## Vaccinia virus OPG083 – Core protease OPG083

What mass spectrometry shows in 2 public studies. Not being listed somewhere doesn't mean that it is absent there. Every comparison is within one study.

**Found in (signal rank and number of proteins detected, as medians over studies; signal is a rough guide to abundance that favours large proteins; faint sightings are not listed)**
- HFFF-TERT fibroblasts (Homo sapiens with Vaccinia virus) [#1700 of 7200 (1 study)]

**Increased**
- vaccinia virus 6 h vs 18 h mock, in human HFFF-TERT fibroblasts: 3.1x (n=3)
- vaccinia virus 8 h vs 18 h mock, in human HFFF-TERT fibroblasts: 7.6x (n=3)
- vaccinia virus 12 h vs 18 h mock, in human HFFF-TERT fibroblasts: 17x (n=3)
- vaccinia virus 18 h vs 18 h mock, in human HFFF-TERT fibroblasts: 23x (n=3)
- C6L-deleted vs wild-type vaccinia virus infection (12 h), in human HFFF-TERT fibroblasts: 1.3x (n=3)
- vvDD-IL15 vaccinia virus infection vs mock, in human PANC-1 pancreatic carcinoma cells: 5.1x (n=4)
- vvDD-IL2 vaccinia virus infection vs mock, in human PANC-1 pancreatic carcinoma cells: 4.5x (n=4)

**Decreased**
- MG132 (from 2 h after infection) vs no MG132, in vaccinia virus infection at 12 h, in human HFFF-TERT fibroblasts: 2.9x (n=3)

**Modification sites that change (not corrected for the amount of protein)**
- S134 phosphorylation (P12926): vvDD-IL2 vaccinia virus infection vs mock, in human PANC-1 pancreatic carcinoma cells: 15x higher (n=4)
- S144 phosphorylation (P12926): vvDD-IL2 vaccinia virus infection vs mock, in human PANC-1 pancreatic carcinoma cells: 6.6x higher (n=4)
- T150 phosphorylation (P12926): vvDD-IL2 vaccinia virus infection vs mock, in human PANC-1 pancreatic carcinoma cells: 3.5x higher (n=4)